Title: ELP3 Elongator complex protein 3, Saccharomyces cerevisiae [Q02908]

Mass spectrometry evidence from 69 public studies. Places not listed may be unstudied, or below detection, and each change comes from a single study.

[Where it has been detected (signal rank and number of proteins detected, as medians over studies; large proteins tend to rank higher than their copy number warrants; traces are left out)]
cultured cells; #1100 of 3300 (65 studies, middle half 930 to 1500)

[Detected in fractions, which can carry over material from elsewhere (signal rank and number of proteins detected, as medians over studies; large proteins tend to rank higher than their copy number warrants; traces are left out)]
cultured cells, ribosomes; #430 of 1900 (1 study)
cultured cells, 78,000 g pellet; #620 of 2800 (1 study)
cultured cells, nucleus; #710 of 3400 (1 study)
cultured cells, cytosol; #730 of 2600 (1 study)

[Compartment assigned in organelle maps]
cytosol; yeast cells

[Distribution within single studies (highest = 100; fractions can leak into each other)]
fractions of cultured cells: whole 100, carbonate-washed membranes 85, crude membranes 68, ER membranes, Rtn1 immunoisolation 27
fractions of cultured cells: 78,000 g pellet 100, cytosol 97, 24,000 g pellet 57, 1,000 g pellet 51, down to 6,000 g pellet 39

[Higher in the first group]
2 h recovery vs YPE growth, wild type [Saccharomyces cerevisiae cells]: 1.6× (n=3)

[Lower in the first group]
tunicamycin (4 h) vs untreated [wild-type Saccharomyces cerevisiae cells grown in SCD medium]: 1.8× (n=4)
tunicamycin (4 h) vs untreated, in rpn4 deletion cells [wild-type Saccharomyces cerevisiae cells grown in SCD medium]: 1.5× (n=4)
46 °C for 30 min vs 25 °C [soluble fraction of Saccharomyces cerevisiae cultures]: 3× (n=3)

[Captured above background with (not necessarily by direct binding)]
Mcm4-GFP pull-down vs untagged control, both untreated [GFP-trap pull-downs from Saccharomyces cerevisiae W303 cells]: 2.3× (n=4)
Prp43-TAP pull-down vs untagged control pull-down [TAP pull-downs from Saccharomyces cerevisiae BY4741 cells grown in YPD]: 3.3× (n=4)